== rplS (Large ribosomal subunit protein bL19) in Bacteroides thetaiotaomicron [Q8A4V8] ==

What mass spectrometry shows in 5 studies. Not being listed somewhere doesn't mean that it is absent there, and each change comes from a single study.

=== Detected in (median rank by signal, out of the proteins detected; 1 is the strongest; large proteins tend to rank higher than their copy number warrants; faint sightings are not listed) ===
cultured cells (Bacteroides thetaiotaomicron with Agathobacter rectalis) — no. 21 of 2000 (1 study)
cultured cells — no. 46 of 1900 (4 studies, 13 to 400)

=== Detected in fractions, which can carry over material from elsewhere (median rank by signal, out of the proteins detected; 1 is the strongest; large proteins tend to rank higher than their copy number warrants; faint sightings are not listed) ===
cultured cells, membranes — no. 96 of 3200 (1 study)

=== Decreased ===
Bacteroides thetaiotaomicron VPI-5482 cultures in minimal medium | egg-white protein vs glucose as sole carbon source | 2.2x (n=3)
Bacteroides thetaiotaomicron VPI-5482 cultures in minimal medium | mucin vs glucose as sole carbon source | 2.2x (n=3)
Bacteroides thetaiotaomicron VPI-5482 cultures in minimal medium | soy protein vs glucose as sole carbon source | 1.7x (n=3)
Bacteroides thetaiotaomicron VPI-5482 cultures in minimal medium | egg-white protein vs yeast protein as sole carbon source | 1.8x (n=4)
whole cells of Bacteroides thetaiotaomicron VPI-5482 | rokA deletion in ppGpp0 background vs ppGpp0 alone | 1.5x (n=6)